Title: Homo sapiens PPP2R2C (Serine/threonine-protein phosphatase 2A 55 kDa regulatory subunit B gamma isoform)

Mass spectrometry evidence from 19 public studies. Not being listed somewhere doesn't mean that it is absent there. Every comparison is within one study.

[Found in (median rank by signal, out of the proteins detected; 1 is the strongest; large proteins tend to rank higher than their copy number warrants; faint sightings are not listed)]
  brain	no. 880 of 4300 (2 studies, 500 to 1300)
  temporal lobe	no. 1400 of 3800 (1 study)
  aortic smooth muscle cells	no. 1800 of 5300 (1 study)
  parietal cortex	no. 1500 of 3700 (1 study)
  occipital cortex	no. 1600 of 3800 (1 study)
  frontal cortex	no. 2000 of 5300 (2 studies, 1100 to 3000)
  neuroepithelial stem cells	no. 1600 of 3200 (1 study)
  sperm	no. 2600 of 6800 (2 studies, 1800 to 3300)
  differentiated neurons	no. 1800 of 3200 (1 study)
  adrenal gland	no. 2000 of 3600 (1 study)
  LPS141 cells	no. 3100 of 8200 (1 study)
  prefrontal cortex	no. 3600 of 8500 (1 study)
  BLM cells	no. 3500 of 7700 (1 study)
  lung	no. 3500 of 6600 (2 studies, 1700 to 5200)
  hippocampus	no. 3100 of 4700 (2 studies, 2700 to 3600)
  A431 cells	no. 4100 of 7900 (1 study)
  cerebral cortex	no. 3400 of 5600 (3 studies, 3300 to 3700)
  SK-MEL-2 cells	no. 3800 of 6600 (1 study)
  entorhinal cortex	no. 3300 of 4800 (1 study)
  CA1 region of hippocampus	no. 3600 of 5300 (1 study)
  NCI-H1975 cells	no. 4700 of 7900 (1 study)
  K562 cells	no. 5100 of 7500 (1 study)
  SK-MEL-147 cells	no. 5400 of 8000 (1 study)
  lymphoma cell lines	no. 6100 of 9100 (1 study)

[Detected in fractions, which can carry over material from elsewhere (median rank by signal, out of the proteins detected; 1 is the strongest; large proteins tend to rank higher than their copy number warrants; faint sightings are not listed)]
  middle frontal gyrus, membranes	no. 340 of 1700 (1 study)

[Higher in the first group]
  cortical organoids (IDMA medium) vs undifferentiated iPSCs [10-week cortical organoids differentiated from human induced pluripotent stem cells vs human induced pluripotent stem cells (UCLiOO017-A-1 line)]: quantified only in IDMA organoid (n=3)
  iPSC 201B7 vs parental dermal fibroblasts [human induced pluripotent stem cells 201B7 vs human dermal fibroblasts HDF1388 in culture]: quantified only in iPSC (n=3)